pnk-1 (PaNtothenate Kinase), Caenorhabditis elegans

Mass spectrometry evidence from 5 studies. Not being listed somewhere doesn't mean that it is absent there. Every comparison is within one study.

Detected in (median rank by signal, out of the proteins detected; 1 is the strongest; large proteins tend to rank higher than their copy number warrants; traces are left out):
* whole body: rank 2800 of 5100 (3 studies, 2500 to 3400)
* young adult: rank 3400 of 5400 (1 study)

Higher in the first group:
* day 6 vs day 0, wild type, in insoluble protein aggregates from Caenorhabditis elegans: 2.2× (n=3)
* adult day 12 vs adult day 2, both control RNAi, in whole adult Caenorhabditis elegans worms fed E. coli HT115: 2.9× (n=5)

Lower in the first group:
* day 5 vs day 1 of adulthood, wild type, in whole adult C. elegans worms: 11× (n=4)